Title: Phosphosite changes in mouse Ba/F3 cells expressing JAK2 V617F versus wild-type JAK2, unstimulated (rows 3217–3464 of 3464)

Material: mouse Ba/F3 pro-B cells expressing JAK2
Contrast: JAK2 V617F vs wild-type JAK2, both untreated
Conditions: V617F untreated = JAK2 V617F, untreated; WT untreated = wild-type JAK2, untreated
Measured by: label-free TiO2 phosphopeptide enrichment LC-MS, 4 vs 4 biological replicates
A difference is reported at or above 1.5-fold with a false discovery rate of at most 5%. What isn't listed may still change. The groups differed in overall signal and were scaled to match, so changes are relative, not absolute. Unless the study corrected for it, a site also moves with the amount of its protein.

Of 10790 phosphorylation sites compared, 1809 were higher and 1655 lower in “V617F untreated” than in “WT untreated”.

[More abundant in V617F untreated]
U3 small nucleolar RNA-associated protein 18 homolog (Utp18 S115) [Q5SSI6]: 1.6×, q=0.01; Protein PAT1 homolog 1 (Patl1 S184) [Q3TC46]: 1.6×, q=0.003; PHD finger protein 14 (Phf14 S929) [Q9D4H9]: 1.6×, q=0.02; Ankyrin repeat domain-containing protein 11 (Ankrd11 S1219 and/or S1222) [E9Q4F7]: 1.6×, q=0.03; Calmodulin-regulated spectrin-associated protein 1 (Camsap1 S1041) [A2AHC3]: 1.6×, q=0.04; Mitogen-activated protein kinase kinase kinase 7 (Map3k7 S412) [Q62073]: 1.6×, q=0.004; Condensin complex subunit 1 (Ncapd2 S1323) [Q8K2Z4]: 1.6×, q=0.03; Lysine-specific demethylase PHF2 (Phf2 S474) [Q9WTU0]: 1.6×, q=0.005; Lysine-specific histone demethylase 1A (Kdm1a T105) [Q6ZQ88]: 1.6×, q=0.02; SWI/SNF-related matrix-associated actin-dependent regulator of chromatin subfamily A containing DEAD/H box 1 (Smarcad1 S489) [Q04692]: 1.6×, q=0.04; Protein enabled homolog (Enah S144) [Q03173]: 1.6×, q=0.02; Death domain-associated protein 6 (Daxx T523) [O35613]: 1.6×, q=0.04; Opioid growth factor receptor (Ogfr S590) [Q99PG2]: 1.6×, q=0.02; Serine/arginine repetitive matrix protein 1 (Srrm1 S731) [Q52KI8]: 1.6×, q=0.005; Ribosomal protein S6 kinase beta-2 (Rps6kb2 S453) [Q9Z1M4]: 1.6×, q=0.04; Transcription factor Gibbin (Ahdc1 S1498 and/or T1502) [Q6PAL7]: 1.6×, q=0.02; RNA-binding protein FXR1 (Fxr1 S438) [Q61584]: 1.6×, q=0.02; Serine/arginine-rich splicing factor 2 (Srsf2 S202) [Q62093]: 1.6×, q=0.006; Testis-expressed protein 2 (Tex2 T261) [Q6ZPJ0]: 1.6×, q=0.02; Ashwin (Q922M7 S193): 1.6×, q=0.007; Glyceraldehyde-3-phosphate dehydrogenase (Gapdh S149) [P16858]: 1.6×, q=0.007; Rho GTPase-activating protein 11A (Arhgap11a S708) [Q80Y19]: 1.6×, q=0.04; Small integral membrane protein 13 (Smim13 S50) [E9Q942]: 1.6×, q=0.03; Large proline-rich protein BAG6 (Bag6 S995) [Q9Z1R2]: 1.6×, q=0.008; Codanin-1 (Cdan1 T74) [Q8CC12]: 1.6×, q=0.03.
Testis-expressed protein 2 (Tex2 S161) [Q6ZPJ0]: 1.6×, q=0.03; Histone acetyltransferase KAT7 (Kat7 T87) [Q5SVQ0]: 1.6×, q=0.02; COP9 signalosome complex subunit 1 (Gps1 S454) [Q99LD4]: 1.6×, q=0.01; Integrator complex subunit 1 (Ints1 S1320) [Q6P4S8]: 1.6×, q=0.009; Transcription factor 12 (Tcf12 S583) [Q61286]: 1.6×, q=0.005; A kinase anchor protein 11 (Akap11 S910) [E9Q777]: 1.6×, q=0.04; Anaphase-promoting complex subunit 4 (Anapc4 S777) [Q91W96]: 1.6×, q=0.05; Condensin complex subunit 2 (Ncaph T46) [Q8C156]: 1.6×, q=0.01; Signal transducer and activator of transcription 5A (Stat5a S128) [P42230]: 1.6×, q=0.03; Proliferation marker protein Ki-67 (Mki67 T1175) [E9PVX6]: 1.6×, q=0.01; Bromodomain-containing protein 7 (Brd7 S279) [O88665]: 1.6×, q=0.003; Nuclear factor NF-kappa-B p100 subunit (Nfkb2 T425) [Q9WTK5]: 1.6×, q=0.008; DDB1- and CUL4-associated factor 5 (Dcaf5 T500) [Q80T85]: 1.6×, q=0.02; Ubiquitin conjugation factor E4 B (Ube4b S23) [Q9ES00]: 1.6×, q=0.006; Protein SREK1IP1 (Srek1ip1 S96) [Q4V9W2]: 1.6×, q=0.04; Zinc finger CCHC domain-containing protein 17 (Zcchc17 S114) [Q9ESX4]: 1.6×, q=0.03; Large ribosomal subunit protein uL3 (Rpl3 S304) [P27659]: 1.6×, q=0.02; SR-related and CTD-associated factor 4 (Scaf4 S1161) [Q7TSH6]: 1.6×, q=0.005; Echinoderm microtubule-associated protein-like 4 (Eml4 S146) [Q3UMY5]: 1.6×, q=0.005; Differentially expressed in FDCP 6 (Def6 S597) [Q8C2K1]: 1.6×, q=0.03; Mesoderm induction early response protein 1 (Mier1 S120) [Q5UAK0]: 1.6×, q=0.03; Eukaryotic translation initiation factor 3 subunit B (Eif3b S88) [Q8JZQ9]: 1.6×, q=0.01; Eukaryotic translation initiation factor 3 subunit G (Eif3g S42) [Q9Z1D1]: 1.6×, q=0.02; Serine/arginine repetitive matrix protein 2 (Srrm2 T973) [Q8BTI8]: 1.6×, q=0.01; Zinc finger protein 131 (Znf131 S231) [Q8K3J5]: 1.6×, q=0.02.
Zinc finger protein 687 (Znf687 S104) [Q9D2D7]: 1.6×, q=0.02; Nucleolin (Ncl S460) [P09405]: 1.6×, q=0.02; Target of Myb1 membrane trafficking protein (Tom1 S462) [O88746]: 1.5×, q=0.009; Microtubule cross-linking factor 2 (Mtcl2 S1536) [E1U8D0]: 1.5×, q=0.02; Nuclear factor NF-kappa-B p105 subunit (Nfkb1 T893) [P25799]: 1.5×, q=0.04; Ubiquitin carboxyl-terminal hydrolase 20 (Usp20 T378) [Q8C6M1]: 1.5×, q=0.04; ATP-dependent RNA helicase DDX24 (Ddx24 S80) [Q9ESV0]: 1.5×, q=0.008; SERPINE1 mRNA-binding protein 1 (Serbp1 S243) [Q9CY58]: 1.5×, q=0.02; Zinc finger protein 106 (Znf106 S1339) [O88466]: 1.5×, q=0.04; Nucleolin (Ncl S561) [P09405]: 1.5×, q=0.03; Lethal(3)malignant brain tumor-like protein 3 (L3mbtl3 T609) [Q8BLB7]: 1.5×, q=0.007; Nuclear receptor coactivator 3 (Ncoa3 S850) [O09000]: 1.5×, q=0.03; Protein NDRG3 (Ndrg3 S331) [Q9QYF9]: 1.5×, q=0.04; Protein FAM117B (Fam117b S409) [Q3U3E2]: 1.5×, q=0.03; Transcriptional regulator ATRX (Atrx S896) [Q61687]: 1.5×, q=0.04; Zinc finger protein 592 (Znf592 S329 and/or S332) [Q8BHZ4]: 1.5×, q=0.01; U3 small nucleolar RNA-interacting protein 2 (Rrp9 S53) [Q91WM3]: 1.5×, q=0.03; Lysine-rich nucleolar protein 1 (Knop1 T314) [Q9Z2Q2]: 1.5×, q=0.01; DNA-directed RNA polymerase II subunit RPB1 (Polr2a S1892) [P08775]: 1.5×, q=0.007; Serine/arginine repetitive matrix protein 1 (Srrm1 S733) [Q52KI8]: 1.5×, q=0.006; Histone H1.4 (H1-4 T35) [P43274]: 1.5×, q=0.05; Histidine protein methyltransferase 1 homolog (Mettl18 S67) [Q9CZ09]: 1.5×, q=0.03; Beta-adducin (Add2 S11) [Q9QYB8]: 1.5×, q=0.01; Microtubule-associated serine/threonine-protein kinase 4 (Mast4 S1375) [Q811L6]: 1.5×, q=0.03; Cut-like homeobox 1 (Cux1 S96) [H3BJL7]: 1.5×, q=0.01.
E3 ubiquitin-protein ligase DTX3L (Dtx3l S9) [Q3UIR3]: 1.5×, q=0.02; Thyroid peroxidase (Tpo T369 and/or T372) [P35419]: 1.5×, q=0.02; Nuclear factor NF-kappa-B p105 subunit (Nfkb1 S447) [P25799]: 1.5×, q=0.009; Phosphatidylinositol 3,4,5-trisphosphate 5-phosphatase 1 (Inpp5d S260) [Q9ES52]: 1.5×, q=0.02; Transport and Golgi organization protein 1 homolog (Mia3 S1754) [Q8BI84]: 1.5×, q=0.02; Ubiquitin conjugation factor E4 B (Ube4b S31) [Q9ES00]: 1.5×, q=0.01; Dedicator of cytokinesis protein 10 (Dock10 S1289) [Q8BZN6]: 1.5×, q=0.01; DNA topoisomerase 2-alpha (Top2a S1373) [Q01320]: 1.5×, q=0.02; Centrosomal protein of 152 kDa (Cep152 S121) [A2AUM9]: 1.5×, q=0.04; (E3-independent) E2 ubiquitin-conjugating enzyme UBE2O (Ube2o S394) [Q6ZPJ3]: 1.5×, q=0.04; Zinc finger protein 106 (Znf106 T1383) [O88466]: 1.5×, q=0.01; Nuclear ubiquitous casein and cyclin-dependent kinase substrate 1 (Nucks1 S181) [Q80XU3]: 1.5×, q=0.007; High mobility group protein 2-like 1 (Hmgxb4 S495) [Q80Y32]: 1.5×, q=0.05; Histone H1.3 (H1-3 S37) [P43277]: 1.5×, q=0.03; Protein KRI1 homolog (Kri1 S177 and/or S178) [Q8VDQ9]: 1.5×, q=0.02; DNA-directed RNA polymerase II subunit RPB1 (Polr2a S1906) [P08775]: 1.5×, q=0.01; DNA-dependent protein kinase catalytic subunit (Prkdc S2485) [P97313]: 1.5×, q=0.04; Arkadia (RNF111) N-terminal like PKA signaling regulator 2N (8030462N17Rik S69) [Q0VAW6]: 1.5×, q=0.01; Bromodomain-containing protein 2 (Brd2 S300) [Q7JJ13]: 1.5×, q=0.04; Regulator of G-protein signaling 18 (Rgs18 S218) [Q99PG4]: 1.5×, q=0.02; Zinc finger protein ZFPM1 (Zfpm1 T908) [O35615]: 1.5×, q=0.04; Rho GTPase-activating protein 25 (Arhgap25 S363) [Q8BYW1]: 1.5×, q=0.01; DNA topoisomerase 1 (Top1 S167) [Q04750]: 1.5×, q=0.04; Phospholipid-transporting ATPase 11C (Atp11c S1123 and/or S1126) [Q9QZW0]: 1.5×, q=0.04; Stathmin (Stmn1 S38) [P54227]: 1.5×, q=0.03.
Sorting nexin-2 (Snx2 T101) [Q9CWK8]: 1.5×, q=0.01; Activated RNA polymerase II transcriptional coactivator p15 (Sub1 S11) [P11031]: 1.5×, q=0.02; Protein NDRG1 (Ndrg1 S336) [Q62433]: 1.5×, q=0.04; DNA excision repair protein ERCC-6-like (Ercc6l S852) [Q8BHK9]: 1.5×, q=0.03; Protein ELYS (Ahctf1 S1928) [Q8CJF7]: 1.5×, q=0.04; Serine/arginine repetitive matrix protein 2 (Srrm2 T2281) [Q8BTI8]: 1.5×, q=0.05; Zinc finger, MYND-type containing 8 (Zmynd8 T417) [Q3UH28]: 1.5×, q=0.03; Rab GTPase-binding effector protein 1 (Rabep1 S407) [O35551]: 1.5×, q=0.03; Heterogeneous nuclear ribonucleoprotein A/B (Hnrnpab S247) [Q99020]: 1.5×, q=0.02; Sorting nexin-2 (Snx2 S97) [Q9CWK8]: 1.5×, q=0.02; Krueppel-like factor 10 (Klf10 S248) [O89091]: 1.5×, q=0.05; Mesoderm induction early response protein 1 (Mier1 S376) [Q5UAK0]: 1.5×, q=0.01; Retinoic acid-induced protein 1 (Rai1 T1329) [Q61818]: 1.5×, q=0.03; Serine/arginine repetitive matrix protein 1 (Srrm1 S915) [Q52KI8]: 1.5×, q=0.01; SWI/SNF-related matrix-associated actin-dependent regulator of chromatin subfamily A member 5 (Smarca5 S65) [Q91ZW3]: 1.5×, q=0.007; Zinc finger Ran-binding domain-containing protein 2 (Zranb2 S181) [Q9R020]: 1.5×, q=0.03; TP53-binding protein 1 (Tp53bp1 T543) [P70399]: 1.5×, q=0.01; Homeobox protein cut-like 1 (Cux1 S1326) [H3BLS0]: 1.5×, q=0.05; E3 ubiquitin-protein ligase RBBP6 (Rbbp6 S729 and/or S731) [P97868]: 1.5×, q=0.02; Runt-related transcription factor 1 (Runx1 T219) [Q03347]: 1.5×, q=0.01; Target of EGR1 protein 1 (Toe1 S349) [Q9D2E2]: 1.5×, q=0.01; Proline-, glutamic acid- and leucine-rich protein 1 (Pelp1 S7) [Q9DBD5]: 1.5×, q=0.05; Proliferation marker protein Ki-67 (Mki67 S452) [E9PVX6]: 1.5×, q=0.03; Supervillin (Svil S241) [Q8K4L3]: 1.5×, q=0.02; Exportin-4 (Xpo4 S521) [Q9ESJ0]: 1.5×, q=0.05.
Nuclear receptor coactivator 2 (Ncoa2 S29) [Q61026]: 1.5×, q=0.03; Proteasome inhibitor PI31 subunit (Psmf1 S189) [Q8BHL8]: 1.5×, q=0.02; FK506-binding protein 15 (Fkbp15 T1093) [Q6P9Q6]: 1.5×, q=0.04; EH domain-binding protein 1-like protein 1 (Ehbp1l1 S191) [Q99MS7]: 1.5×, q=0.03; Chromatin assembly factor 1 subunit A (Chaf1a T297) [Q9QWF0]: 1.5×, q=0.04; Protein IWS1 homolog (Iws1 S345) [Q8C1D8]: 1.5×, q=0.004; Dual E2 ubiquitin-conjugating enzyme/E3 ubiquitin-protein ligase BIRC6 (Birc6 S483) [O88738]: 1.5×, q=0.03; La-related protein 4B (Larp4b S739) [Q6A0A2]: 1.5×, q=0.02; DENN domain containing 4A (Dennd4a S1194) [E9Q8V6]: 1.5×, q=0.04; Pleckstrin homology domain-containing family M member 1 (Plekhm1 S433) [Q7TSI1]: 1.5×, q=0.007.

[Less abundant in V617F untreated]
Microtubule cross-linking factor 2 (Mtcl2 S1405) [E1U8D0]: 1.6×, q=0.009; Zinc finger protein 219 (Znf219 S710) [Q6IQX8]: 1.6×, q=0.004; Bromodomain-containing protein 4 (Brd4 S1048) [Q9ESU6]: 1.6×, q=0.03; Zinc finger CCCH domain-containing protein 13 (Zc3h13 T353 and/or S355) [E9Q784]: 1.6×, q=0.02; Ubiquitin carboxyl-terminal hydrolase 10 (Usp10 S359) [P52479]: 1.6×, q=0.01; ADP-ribosylation factor GTPase-activating protein 1 (Arfgap1 S246) [Q9EPJ9]: 1.6×, q=0.04; Myeloid/lymphoid or mixed-lineage leukemia; translocated to, 6 (Mllt6 S235) [B1AR09]: 1.6×, q=0.008; Treacle protein (Tcof1 S1073) [O08784]: 1.6×, q=0.04; Casein kinase I isoform delta (Csnk1d S328) [Q9DC28]: 1.6×, q=0.02; Ras-related protein Rab-44 (Rab44 S769) [Q8CB87]: 1.6×, q=0.02; Alanine--tRNA ligase, cytoplasmic (Aars1 S249) [Q8BGQ7]: 1.6×, q=0.02; RING finger protein 214 (Rnf214 S48) [Q8BFU3]: 1.6×, q=0.04; Eukaryotic translation initiation factor 4 gamma 3 (Eif4g3 S267) [Q80XI3]: 1.6×, q=0.02; Nuclear factor of activated T-cells, cytoplasmic 1 (Nfatc1 S235) [O88942]: 1.6×, q=0.01; Transcription termination factor 1 (Ttf1 S137) [Q62187]: 1.6×, q=0.02; Eukaryotic translation initiation factor 3 subunit C (Eif3c S907) [Q8R1B4]: 1.6×, q=0.03; Serine/arginine repetitive matrix protein 1 (Srrm1 S814) [Q52KI8]: 1.6×, q=0.02; 6-phosphogluconolactonase (Pgls S178) [Q9CQ60]: 1.6×, q=0.01; Zinc finger protein 638 (Znf638 S1099) [Q61464]: 1.6×, q=0.01; CLIP-associating protein 2 (Clasp2 S947) [Q8BRT1]: 1.6×, q=0.02; WD repeat domain phosphoinositide-interacting protein 2 (Wipi2 S395) [Q80W47]: 1.6×, q=0.04; Protein capicua homolog (Cic S1809) [Q924A2]: 1.6×, q=0.01; Brefeldin A-inhibited guanine nucleotide-exchange protein 2 (Arfgef2 S227) [A2A5R2]: 1.6×, q=0.01; Tight junction protein 2 (Tjp2 S1136) [Q9Z0U1]: 1.6×, q=0.03.
Protein FAM83H (Fam83h S948) [Q148V8]: 1.6×, q=0.02; F-BAR domain only protein 2 (Fcho2 S394) [Q3UQN2]: 1.6×, q=0.02; SAM domain-containing protein SAMSN-1 (Samsn1 S371) [P57725]: 1.6×, q=0.03; RISC-loading complex subunit TARBP2 (Tarbp2 S151) [P97473]: 1.6×, q=0.05; Folliculin-interacting protein 1 (Fnip1 S945) [Q68FD7]: 1.6×, q=0.04; Oxysterol-binding protein 1 (Osbp S238) [Q3B7Z2]: 1.6×, q=0.02; SWI/SNF complex subunit SMARCC2 (Smarcc2 S813) [Q6PDG5]: 1.6×, q=0.02; DENN domain-containing protein 1B (Dennd1b S517) [Q3U1T9]: 1.6×, q=0.03; COP9 signalosome complex subunit 1 (Gps1 S448) [Q99LD4]: 1.6×, q=0.03; Protein PRRC2A (Prrc2a S1108) [Q7TSC1]: 1.6×, q=0.05; MICAL-like protein 1 (Micall1 S647) [Q8BGT6]: 1.6×, q=0.009; Protein unc-13 homolog D (Unc13d S149) [B2RUP2]: 1.6×, q=0.05; Choline-phosphate cytidylyltransferase A (Pcyt1a S329) [P49586]: 1.6×, q=0.008; Poly(A) polymerase alpha (Papola S545) [Q61183]: 1.6×, q=0.03; Zinc finger protein 768 (Znf768 S135 and/or S142) [Q8R0T2]: 1.6×, q=0.01; Serine/arginine repetitive matrix protein 2 (Srrm2 S349) [Q8BTI8]: 1.6×, q=0.01; Prelamin-A/C (Lmna S392) [P48678]: 1.6×, q=0.005; Transcription factor ETV6 (Etv6 S205) [P97360]: 1.6×, q=0.01; RalA-binding protein 1 (Ralbp1 S463) [Q62172]: 1.6×, q=0.02; ATP-dependent RNA helicase DDX51 (Ddx51 S432) [Q6P9R1]: 1.6×, q=0.04; AF4/FMR2 family member 1 (Aff1 S183) [O88573]: 1.6×, q=0.02; Periodic tryptophan protein 2 homolog (Pwp2 S902) [Q8BU03]: 1.6×, q=0.01; Centromere protein C (Cenpc S517) [P49452]: 1.6×, q=0.01; Protein FAM117A (Fam117a S276) [Q7TNF9]: 1.6×, q=0.03.
Amyloid beta A4 precursor protein-binding family B member 1-interacting protein (Apbb1ip S537) [Q8R5A3]: 1.6×, q=0.006; FYVE, RhoGEF and PH domain-containing protein 2 (Fgd2 S654) [Q8BY35]: 1.6×, q=0.04; Nuclear receptor coactivator 5 (Ncoa5 S381) [Q91W39]: 1.6×, q=0.006; Splicing factor U2AF 65 kDa subunit (U2af2 S79) [P26369]: 1.6×, q=0.01; Transducin-like enhancer protein 4 (Tle4 S206) [Q62441]: 1.6×, q=0.02; Serine/arginine repetitive matrix protein 2 (Srrm2 S351) [Q8BTI8]: 1.6×, q=0.01; DENN domain-containing protein 4C (Dennd4c S1043) [A6H8H2]: 1.6×, q=0.03; BCLAF1 and THRAP3 family member 3 (Bclaf3 S80) [A2AG58]: 1.6×, q=0.005; BCLAF1 and THRAP3 family member 3 (Bclaf3 S78) [A2AG58]: 1.6×, q=0.005; Pre-mRNA-splicing factor CWC22 homolog (Cwc22 S27) [Q8C5N3]: 1.6×, q=0.03; Serine/arginine repetitive matrix protein 2 (Srrm2 S2084) [Q8BTI8]: 1.6×, q=0.02; Coiled-coil domain-containing protein 43 (Ccdc43 T137) [Q9CR29]: 1.6×, q=0.02; GEM-interacting protein (Gmip S75) [Q6PGG2]: 1.6×, q=0.03; Amyloid beta A4 precursor protein-binding family B member 1-interacting protein (Apbb1ip S624) [Q8R5A3]: 1.6×, q=0.03; Mitogen-activated protein kinase kinase kinase 20 (Map3k20 S649) [Q9ESL4]: 1.5×, q=0.02; Cyclin-dependent kinase 12 (Cdk12 S333) [Q14AX6]: 1.5×, q=0.005; Sin3 histone deacetylase corepressor complex component SDS3 (Suds3 T244) [Q8BR65]: 1.5×, q=0.05; AT-rich interactive domain-containing protein 4A (Arid4a S935) [F8VPQ2]: 1.5×, q=0.008; Membrane-associated phosphatidylinositol transfer protein 1 (Pitpnm1 S621) [O35954]: 1.5×, q=0.01; Protein LSM14 homolog A (Lsm14a S216) [Q8K2F8]: 1.5×, q=0.03; Ubiquitin-ribosomal protein eS31 fusion protein (Rps27a S57) [P62983]: 1.5×, q=0.04; Histone-lysine N-methyltransferase, H3 lysine-79 specific (Dot1l S786) [F7CVL0]: 1.5×, q=0.01; DNA mismatch repair protein Msh6 (Msh6 S14) [P54276]: 1.5×, q=0.007; DNA topoisomerase 2-binding protein 1 (Topbp1 S1185) [Q6ZQF0]: 1.5×, q=0.04.
Phosphatidylinositol 4-kinase alpha (Pi4ka S260) [E9Q3L2]: 1.5×, q=0.007; Cyclin-dependent kinase 9 (Cdk9 S347) [Q99J95]: 1.5×, q=0.01; Run domain Beclin-1-interacting and cysteine-rich domain-containing protein (Rubcn S390) [Q80U62]: 1.5×, q=0.03; Integrator complex subunit 10 (Ints10 S382) [Q8K2A7]: 1.5×, q=0.02; (E3-independent) E2 ubiquitin-conjugating enzyme UBE2O (Ube2o S836) [Q6ZPJ3]: 1.5×, q=0.007; Nuclear factor of activated T-cells, cytoplasmic 2 (Nfatc2 S223) [Q60591]: 1.5×, q=0.006; Nuclear factor of activated T-cells, cytoplasmic 2 (Nfatc2 S219) [Q60591]: 1.5×, q=0.006; Methylosome protein WDR77 (Wdr77 T5) [Q99J09]: 1.5×, q=0.02; Chromobox protein homolog 3 (Cbx3 S93) [P23198]: 1.5×, q=0.007; Alanine--tRNA ligase, cytoplasmic (Aars1 S399) [Q8BGQ7]: 1.5×, q=0.04; Cofilin-1 (Cfl1 S3) [P18760]: 1.5×, q=0.003; Homeobox protein TGIF1 (Tgif1 S157 and/or S162) [P70284]: 1.5×, q=0.05; U2 small nuclear ribonucleoprotein auxiliary factor 35 kDa subunit-related protein 2 (Zrsr2 S389) [Q62377]: 1.5×, q=0.006; Ubinuclein-1 (Ubn1 S173 and/or S175) [Q4G0F8]: 1.5×, q=0.03; Uncharacterized protein C19orf44 homolog (Q922C1 S377): 1.5×, q=0.03; Large ribosomal subunit protein uL30 (Rpl7 T17) [P14148]: 1.5×, q=0.04; Zinc finger protein 219 (Znf219 S702) [Q6IQX8]: 1.5×, q=0.004; F-box/LRR-repeat protein 20 (Fbxl20 T417) [Q9CZV8]: 1.5×, q=0.02; Tyrosyl-DNA phosphodiesterase 1 (Tdp1 S2) [Q8BJ37]: 1.5×, q=0.04; Pyruvate dehydrogenase E1 component subunit alpha, somatic form, mitochondrial (Pdha1 S300) [P35486]: 1.5×, q=0.02; Runt-related transcription factor 1 (Runx1 S21) [Q03347]: 1.5×, q=0.02; THO complex subunit 5 homolog (Thoc5 S28) [Q8BKT7]: 1.5×, q=0.05; Tyrosine-protein kinase Lyn (Lyn Y397) [P25911]: 1.5×, q=0.03; Protein AF-10 (Mllt10 S691) [O54826]: 1.5×, q=0.01.
Serine/arginine-rich splicing factor 2 (Srsf2 S191) [Q62093]: 1.5×, q=0.009; Serine/arginine repetitive matrix protein 1 (Srrm1 S450) [Q52KI8]: 1.5×, q=0.02; Arginine-glutamic acid dipeptide repeats protein (Rere S600) [Q80TZ9]: 1.5×, q=0.04; Serine/arginine-rich splicing factor 2 (Srsf2 S189) [Q62093]: 1.5×, q=0.009; SWI/SNF-related matrix-associated actin-dependent regulator of chromatin subfamily A member 2 (Smarca2 S1382) [Q6DIC0]: 1.5×, q=0.02; Transport and Golgi organization protein 6 homolog (Tango6 S787) [Q8C3S2]: 1.5×, q=0.02; Signal-induced proliferation-associated 1-like protein 1 (Sipa1l1 S1547) [Q8C0T5]: 1.5×, q=0.03; AT-rich interactive domain-containing protein 1A (Arid1a S365) [A2BH40]: 1.5×, q=0.05; Ataxin-1 (Atxn1 S382) [P54254]: 1.5×, q=0.02; Zinc finger protein Helios (Ikzf2 S78) [P81183]: 1.5×, q=0.007; Phosphatidate phosphatase LPIN1 (Lpin1 S468) [Q91ZP3]: 1.5×, q=0.01; Inactive tyrosine-protein kinase PEAK1 (Peak1 S584) [Q69Z38]: 1.5×, q=0.04; Microtubule-associated protein 1A (Map1a S2226) [Q9QYR6]: 1.5×, q=0.04; E3 ubiquitin-protein ligase MYCBP2 (Mycbp2 S4002) [Q7TPH6]: 1.5×, q=0.03; RNA-binding protein 15 (Rbm15 S256 and/or S258) [Q0VBL3]: 1.5×, q=0.02; Regulation of nuclear pre-mRNA domain-containing protein 2 (Rprd2 S633) [Q6NXI6]: 1.5×, q=0.007; WD repeat-containing protein 25 (Wdr25 S10 and/or S12) [E9Q349]: 1.5×, q=0.03.